== Cs1 Probable citrate synthase, mitochondrial, Drosophila melanogaster [Q9W401] ==

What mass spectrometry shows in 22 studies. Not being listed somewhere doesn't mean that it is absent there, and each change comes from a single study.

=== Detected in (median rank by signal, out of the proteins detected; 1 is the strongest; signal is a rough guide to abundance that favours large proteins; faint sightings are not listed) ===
• flight muscle  no. 15 of 2200 (1 study)
• head  no. 24 of 4600 (4 studies, 13 to 33)
• whole body  no. 30 of 2500 (4 studies, 8 to 33)
• midgut  no. 47 of 1400 (3 studies, 28 to 58)
• prepupa  no. 120 of 6900 (1 study)
• larva  no. 110 of 5100 (2 studies, 56 to 160)
• S2R+ cells  no. 200 of 4200 (1 study)
• testis  no. 320 of 5700 (1 study)
• trachea  no. 140 of 700 (1 study)
• female reproductive tract  no. 250 of 1700 (1 study)
• S2 cells (Drosophila melanogaster with Cricket paralysis virus)  no. 240 of 1400 (1 study)
• S2 cells  no. 240 of 1400 (1 study)
• male accessory gland  no. 250 of 1500 (1 study)
• embryo  no. 440 of 1600 (1 study)

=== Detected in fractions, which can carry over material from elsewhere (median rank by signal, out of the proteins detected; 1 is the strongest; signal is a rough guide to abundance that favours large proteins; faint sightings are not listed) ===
• brain, mitochondria  no. 17 of 2000 (1 study)
• L2-4 cells, membranes  no. 140 of 3900 (1 study)
• L2-4 cells, soluble nuclear extract  no. 150 of 3800 (1 study)
• L2-4 cells, chromatin  no. 200 of 3400 (1 study)
• S2 cells, lipid droplets  no. 290 of 4100 (1 study)
• L2-4 cells, final pellet  no. 340 of 3300 (1 study)
• L2-4 cells, cytoplasm  no. 350 of 3300 (1 study)

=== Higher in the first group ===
• fat body of third instar Drosophila melanogaster larvae | POLγ exonuclease-deficient mtDNA mutator vs tamas wild-type control | 1.9x (n=4)
• dissected guts of adult male Drosophila melanogaster | P. entomophila infection (6 h) vs uninfected | 2.5x (n=5)
• dissected guts of adult male Drosophila melanogaster | P. entomophila infection (16 h) vs uninfected | 3.3x (n=5)
• dissected guts of adult female Drosophila melanogaster | P. entomophila infection (16 h) vs uninfected | 3x (n=5)

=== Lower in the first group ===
• midguts of w1118 Drosophila melanogaster animals | 0 h RPF vs -4 h RPF | 1.6x (n=4)